# Danio rerio lasp1 (LIM and SH3 domain protein 1)

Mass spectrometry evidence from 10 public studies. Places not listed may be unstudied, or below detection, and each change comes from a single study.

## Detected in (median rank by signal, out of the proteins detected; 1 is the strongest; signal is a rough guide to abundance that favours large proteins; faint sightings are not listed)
* endothelial cells  #190 of 2000 (1 study)
* larval trunk  #770 of 5700 (1 study)
* telencephalon  #290 of 700 (1 study)
* eye  #600 of 2700 (1 study)
* atrium  #930 of 5300 (1 study)
* ventricle  #910 of 5000 (1 study)
* liver  #970 of 5200 (1 study)
* tectum and habenula  #360 of 720 (1 study)
* embryo  #730 of 2700 (2 studies, 640 to 820)
* PAC2 cells  #1900 of 6400 (1 study)
* sperm  #2400 of 4700 (1 study)